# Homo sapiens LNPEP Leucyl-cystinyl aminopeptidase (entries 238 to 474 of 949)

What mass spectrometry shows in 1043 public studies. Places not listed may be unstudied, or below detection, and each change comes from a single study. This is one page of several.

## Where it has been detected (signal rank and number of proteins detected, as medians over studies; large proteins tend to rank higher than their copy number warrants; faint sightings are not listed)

• skeletal muscle myotubes	#1300 of 3300 (1 study)
• HFF-1 cells	#1700 of 5400 (3 studies, 1500 to 1800)
• BJ fibroblasts	#1200 of 2500 (1 study)
• HFFF-TERT fibroblasts	#1900 of 6900 (2 studies, 1700 to 2100)
• urothelial tumor cells	#1400 of 3700 (1 study)
• conventional CD4+ T cells	#1300 of 3000 (1 study)
• internal thoracic artery endothelial cells	#1300 of 3000 (1 study)
• glioblastoma cells	#1900 of 6800 (4 studies, 1600 to 2900)
• bronchial epithelial cells (Homo sapiens with Severe acute respiratory syndrome coronavirus 2)	#1700 of 5400 (1 study)
• Jurkat cells	#1900 of 6500 (14 studies, middle half 1600 to 2100)
• DKFZ-BT66 cells	#1800 of 5700 (1 study)
• umbilical cord blood	#1100 of 2200 (1 study)
• Merkel cell carcinoma xenograft tumor (Homo sapiens with Mus musculus)	#2400 of 11000 (1 study)
• iPSC-derived endothelial cells	#1900 of 6700 (1 study)
• olfactory neuroepithelial cells	#1300 of 2900 (1 study)
• liver endothelial cells	#2200 of 8400 (1 study)
• hepatocyte-like cells	#1400 of 3300 (1 study)
• skull	#1500 of 4200 (2 studies)
• midbrain organoids	#1900 of 6300 (1 study)
• MCF10A cells	#2000 of 6800 (6 studies, 1100 to 2800)
• RERF-LC-KJ cells	#1400 of 3300 (1 study)
• SD-1 cells	#1800 of 5700 (1 study)
• ovarian tumor	#2000 of 7300 (3 studies, 2000 to 2400)
• HPAC cells	#1900 of 6100 (1 study)
• SeAx cells	#1400 of 3500 (1 study)
• SIG-M5 cells	#1800 of 5800 (1 study)
• bone marrow plasma cells	#1700 of 4900 (2 studies, 140 to 3200)
• meibomian gland carcinoma cells	#1500 of 3800 (1 study)
• dermal fibroblasts	#1800 of 5700 (9 studies, middle half 1500 to 2000)
• colon mucosa	#1600 of 4600 (2 studies, 1600 to 1700)
• PNT1A cells	#1800 of 5300 (1 study)
• CHLA-266 cells	#1300 of 2700 (1 study)
• enteroids	#1900 of 6300 (1 study)
• brain endothelial cells	#2200 of 8500 (1 study)
• cardiac organoids	#1800 of 5200 (2 studies, 1600 to 1900)
• SKM-1 cells	#1900 of 6000 (1 study)
• umbilical vein endothelial cells	#1800 of 5600 (4 studies, 1600 to 3400)
• bone marrow mesenchymal stromal cells	#1700 of 4800 (2 studies, 1600 to 1800)
• thymus	#1400 of 3100 (1 study)
• CHME3 cells	#1500 of 3800 (1 study)
• cultured breast cell line	#2000 of 6900 (1 study)
• MOLM-13 cells	#1900 of 5800 (3 studies, 1800 to 2400)
• OCI-AML5 cells	#1900 of 5900 (1 study)
• MCF-7 cells	#1900 of 6200 (22 studies, middle half 1700 to 2400)
• cardiac endothelial cells	#2300 of 8400 (1 study)
• femoral artery	#1500 of 3600 (1 study)
• HEK293A cells	#1600 of 4400 (1 study)
• RPMI-8226 cells	#1900 of 6200 (2 studies, 1800 to 2000)
• THP-1 macrophages (Homo sapiens with Vaccinia virus)	#2100 of 7200 (1 study)
• lung endothelial cells	#2300 of 8500 (1 study)
• trophectoderm stem cells	#1400 of 3000 (1 study)
• HPAF-II cells	#1300 of 2700 (3 studies, 900 to 1900)
• HaCaT cells	#2100 of 7100 (4 studies, 1700 to 2300)
• hTERT RPE-1 cells	#2100 of 7100 (3 studies, 1300 to 2600)
• testis	#1900 of 5700 (1 study)
• U-87 MG cells	#2200 of 7900 (2 studies, 2100 to 2200)
• SW1990 cells	#2100 of 7000 (1 study)
• SW620 cells	#2000 of 6800 (3 studies, 1700 to 2900)
• NCI-H292 cells	#1900 of 6000 (1 study)
• right atrial appendage	#1600 of 3900 (1 study)
• kidney tubulointerstitium	#2000 of 6800 (1 study)
• OVSAHO cells	#1700 of 5000 (1 study)
• iPSC-derived myoblasts	#1900 of 5700 (1 study)
• BxPC-3 cells	#1400 of 3400 (2 studies)
• lentoid bodies	#2300 of 8700 (1 study)
• pancreatic islets	#1700 of 4700 (3 studies, 1500 to 2200)
• B cells	#1400 of 2900 (3 studies, 1200 to 1700)
• A549 cells (Homo sapiens with Influenza B virus)	#1800 of 5300 (1 study)
• aortic endothelial cells	#2000 of 6100 (2 studies, 1800 to 2100)
• HBEC3-KT cells	#1700 of 4600 (1 study)
• T-ALL cells	#1800 of 4800 (2 studies, 1400 to 2100)
• fibroblastic foci	#1300 of 2700 (1 study)
• Panc-1 cells	#2100 of 6600 (5 studies, 1900 to 3200)
• P12-ICHIKAWA cells	#1500 of 3300 (1 study)
• blood neutrophils	#1600 of 3800 (7 studies, 1100 to 2400)
• myocardium	#1400 of 2800 (1 study)
• mature monocyte-derived dendritic cells (Homo sapiens with human herpesvirus 1)	#1600 of 3800 (1 study)
• OVCAR-8 cells	#2000 of 6300 (2 studies, 1500 to 2600)
• MDA-MB-468 cells	#2000 of 6200 (4 studies, 900 to 2700)
• 22Rv1 cells	#2000 of 6000 (5 studies, 1600 to 2300)
• PL-21 cells	#2000 of 5700 (1 study)
• PC-3 cells	#2100 of 6400 (9 studies, middle half 1800 to 2400)
• WI-38 cells	#1300 of 2500 (1 study)
• MUTZ-3 cells	#1700 of 4200 (1 study)
• MM.1S cells	#2000 of 5900 (7 studies, 1600 to 3600)
• hTERT-BJ-5ta fibroblasts	#1300 of 2300 (1 study)
• SK-OV-3 cells	#1800 of 4800 (3 studies, 1600 to 1900)
• OCI-AML3 cells	#1700 of 4300 (3 studies, 820 to 2000)
• THP-1 cells	#2000 of 5900 (13 studies, middle half 1500 to 2300)
• stem cell-derived cardiomyocyte aggregates	#1600 of 4000 (1 study)
• SF188 cells	#1400 of 2800 (1 study)
• breast	#2000 of 5900 (3 studies, 1300 to 3200)
• keratinocytes	#1700 of 4100 (6 studies, 790 to 2700)
• LS1034 cells	#2300 of 7900 (1 study)
• MCF7 and T47D cells	#2300 of 7400 (1 study)
• triple-negative breast cancer cells	#1300 of 2300 (1 study)
• MRC-5 cells (Homo sapiens with Simian adenovirus Y25 with Severe acute respiratory syndrome coronavirus 2)	#2000 of 5900 (1 study)
• iPSC-derived astrocytes (Homo sapiens with JC polyomavirus)	#2300 of 7600 (1 study)
• HL-60 cells	#2000 of 5500 (4 studies, 1800 to 2200)
• blood	#1600 of 3400 (1 study)
• CD8+ T cells	#1400 of 2600 (3 studies, 990 to 1400)
• prefrontal cortex	#2500 of 8500 (1 study)
• Tig120 fibroblasts	#1600 of 3500 (1 study)
• foreskin fibroblasts	#1900 of 4900 (2 studies, 1700 to 2100)
• monocytes (Homo sapiens with Zika virus)	#1400 of 2800 (1 study)
• esophagus	#2000 of 5800 (3 studies, 380 to 3100)
• MOLT-4 cells	#2000 of 5600 (2 studies, 1300 to 2700)
• aortic valve	#1700 of 3800 (1 study)
• DLD-1 cells	#2400 of 7800 (4 studies, 1900 to 2700)
• A549 cells	#2200 of 6500 (23 studies, middle half 1600 to 2600)
• CaOV3 cells	#1900 of 5000 (1 study)
• U251 cells	#2200 of 6600 (2 studies, 2000 to 2400)
• NB4 cells	#1900 of 4900 (2 studies, 980 to 2800)
• kidney endothelial cells	#2500 of 8500 (1 study)
• cardiac microtissue	#1600 of 3300 (1 study)
• paraganglioma	#1600 of 3500 (1 study)
• HMC3 cells	#2400 of 8100 (2 studies, 1700 to 3100)
• dentate gyrus	#1900 of 4900 (1 study)
• dermal lymphatic endothelial cells	#1900 of 4600 (1 study)
• HLE-B3 cells	#1900 of 4600 (1 study)
• LS174T cells	#2100 of 6000 (1 study)
• H226 cells	#1500 of 3100 (1 study)
• intracellular in epithelial cells (Pseudomonas aeruginosa with Homo sapiens)	#1800 of 4200 (1 study)
• hepatic progenitor cells	#1600 of 3400 (1 study)
• fibroblasts (Homo sapiens with Human betaherpesvirus 5)	#2300 of 6900 (1 study)
• LGG275 astrocytoma cells	#2000 of 5300 (1 study)
• heart	#1800 of 4200 (3 studies, 1700 to 1900)
• SKOV3-IP1 cells	#2200 of 6300 (1 study)
• olfactory mucosa	#1600 of 3300 (1 study)
• NCI-H660 cells	#2700 of 9500 (1 study)
• colorectal cancer organoids	#2200 of 6200 (3 studies, 2000 to 2500)
• left ventricle myocardium	#1500 of 2700 (2 studies, 990 to 1900)
• MRC-5 cells	#2100 of 5900 (1 study)
• OCI-AML2 cells	#2000 of 5200 (2 studies)
• colon organoids	#2100 of 5400 (2 studies, 880 to 3200)
• PLB-985 cells	#2200 of 5900 (1 study)
• THP-1 cells (Homo sapiens with Semliki Forest virus)	#2000 of 4900 (1 study)
• HUVEC	#2200 of 6300 (6 studies, 890 to 2500)
• MIA PaCa-2 cells	#2200 of 6100 (8 studies, middle half 1700 to 2500)
• pancreatic tumor	#2600 of 8200 (2 studies, 2100 to 3100)
• H460 cells	#2000 of 4800 (2 studies, 1800 to 2100)
• intestinal epithelial cell monolayers	#2100 of 5500 (1 study)
• HepG2 cells	#2400 of 7000 (16 studies, middle half 2200 to 3500)
• ALL-SIL cells	#1600 of 3300 (1 study)
• intestinal organoid monolayers (Homo sapiens with microbial community)	#2300 of 6300 (1 study)
• AGS cells	#2100 of 5300 (3 studies, 1600 to 2300)
• Kasumi-1 cells	#2100 of 5200 (2 studies, 1900 to 2200)
• HPB-ALL cells	#1600 of 3200 (1 study)
• OE33 cells	#2100 of 5500 (1 study)
• bone marrow mesenchymal stem cells	#2100 of 5500 (2 studies, 1900 to 2400)
• colorectal tumor	#2000 of 5100 (4 studies, 1800 to 2500)
• pancreatic stroma	#2100 of 5300 (1 study)
• HaCaT cells (Homo sapiens with Human alphaherpesvirus 1)	#2200 of 5800 (1 study)
• A-498 cells	#2500 of 7400 (1 study)
• monocyte-derived macrophages	#2200 of 5700 (7 studies, 1000 to 2900)
• THP-1 macrophages	#2000 of 4900 (7 studies, 1600 to 2500)
• iPSC-derived cardiac cells	#2400 of 6800 (1 study)
• A2780 cells	#2500 of 7300 (3 studies, 2500 to 4300)
• SK-MEL-28 cells	#3000 of 11000 (1 study)
• 1BR3-hTERT cells	#2500 of 7400 (1 study)
• CCRF-CEM cells	#1800 of 3600 (1 study)
• MEG-01 cells	#2500 of 7300 (2 studies, 2400 to 2600)
• NCI-H2030 cells	#2300 of 6500 (2 studies, 2300 to 2400)
• UM-UC-3 cells	#1900 of 4100 (2 studies)
• ACHN cells	#1700 of 3400 (1 study)
• jejunal enteroids	#2400 of 6700 (1 study)
• BT-474 cells	#2200 of 5600 (3 studies, 1100 to 3000)
• LNCaP AI cells	#2400 of 6700 (1 study)
• stratum corneum	#1700 of 3500 (1 study)
• EBC-1 cells	#2500 of 7100 (1 study)
• anterior lens capsule	#2200 of 5500 (1 study)
• HK-2 cells	#2000 of 4600 (2 studies, 1500 to 2500)
• right atrium	#2100 of 5200 (2 studies, 1800 to 2400)
• PL45 cells	#1500 of 2500 (1 study)
• BT-20 cells	#2300 of 6000 (2 studies, 2100 to 2500)
• RMG-1 cells	#1500 of 2500 (1 study)
• prostate cancer cells	#2700 of 8400 (2 studies, 1500 to 3900)
• lung tumor	#2200 of 5700 (4 studies, 1000 to 4200)
• VL-17A cells	#2300 of 6100 (1 study)
• SUP-T1 cells	#1700 of 3100 (1 study)
• microglia	#2500 of 7200 (1 study)
• SK-MEL-2 cells	#2700 of 8000 (1 study)
• coronary artery endothelial cells	#1900 of 3900 (2 studies, 980 to 2800)
• U937 cells	#2300 of 5800 (5 studies, 1600 to 3000)
• skeletal muscle	#1900 of 4200 (5 studies, 380 to 2600)
• left atrium	#2200 of 5300 (1 study)
• meningioma	#1400 of 2100 (1 study)
• BE(2)-C cells	#2600 of 7400 (1 study)
• iris	#1600 of 2800 (1 study)
• colon goblet cells	#2500 of 6800 (1 study)
• RH36 cells	#2000 of 4300 (1 study)
• muscle-tendon tissue	#1700 of 3000 (1 study)
• lung	#2300 of 5800 (5 studies, 1400 to 3400)
• RKO cells	#2600 of 7000 (5 studies, 2300 to 3400)
• adipose-derived stem cells	#1700 of 3100 (1 study)
• tonsil	#2200 of 5000 (1 study)
• HCT-15 cells	#2300 of 5900 (2 studies, 2100 to 2600)
• melanoma	#2600 of 7300 (3 studies, 2500 to 2700)
• bronchoalveolar lavage fluid	#2100 of 4600 (1 study)
• gastric cancer cell lines	#2700 of 7500 (1 study)
• transplanted colon organoids	#2100 of 4700 (1 study)
• OV81.2 cells	#2600 of 7200 (1 study)
• HCC1937 cells	#2000 of 4100 (1 study)
• kidney	#1900 of 3900 (5 studies, 1800 to 2800)
• monocyte-derived mature dendritic cells (Homo sapiens with Human alphaherpesvirus 1)	#1900 of 3900 (1 study)
• SK-HEP-1 cells	#1900 of 3600 (1 study)
• iPSC-derived macrophages	#2100 of 4500 (4 studies, 1100 to 4600)
• HUVEC-CS cells	#2400 of 5900 (1 study)
• VM-Cub-1 cells	#1500 of 2400 (1 study)
• mature monocyte-derived dendritic cells	#1900 of 3800 (1 study)
• skull bone marrow	#2100 of 4300 (1 study)
• intrahepatic cholangiocarcinoma cell lines	#1600 of 2700 (1 study)
• liver metastasis	#2700 of 7000 (1 study)
• A375 cells	#2500 of 6100 (11 studies, middle half 2000 to 2700)
• Ishikawa cells	#2300 of 5400 (2 studies, 2300 to 2400)
• PEER cells	#1900 of 3400 (1 study)
• Mono-Mac-6 cells	#2500 of 6000 (1 study)
• mesenchymal stem cells	#2300 of 5100 (4 studies, 1400 to 3600)
• soleus muscle	#1900 of 3600 (1 study)
• pelvis bone marrow	#2400 of 5500 (1 study)
• NCI-H1975 cells	#2400 of 5500 (2 studies, 1800 to 2900)
• iPSC-derived neural cells	#2900 of 8300 (1 study)
• U1 cells (Homo sapiens with Human immunodeficiency virus 1)	#2600 of 6400 (1 study)
• meninges	#1700 of 2800 (2 studies, 1600 to 1800)
• mitral valve	#1800 of 3000 (1 study)
• iPSC-derived retinal pigment epithelium	#2800 of 7600 (1 study)
• HT-29 cells	#2900 of 8300 (4 studies, 2000 to 5000)
• brain microvascular endothelial cells	#2300 of 4900 (5 studies, 1900 to 2700)
• ileum	#1900 of 3500 (1 study)
• MM6 cells	#2500 of 5900 (1 study)
• A549-ACE2 cells	#2500 of 6000 (2 studies, 2000 to 3100)
• myoblasts	#1900 of 3400 (1 study)
• colon	#2200 of 4400 (6 studies, 1400 to 2900)
• metastatic pancreatic ductal adenocarcinoma tumor	#2700 of 7000 (1 study)
• amniotic fluid cells	#1700 of 2700 (1 study)
• HFFF-TERT fibroblasts (Homo sapiens with Human betaherpesvirus 5)	#2600 of 6200 (1 study)
• monocyte-derived mature dendritic cells	#2000 of 3900 (1 study)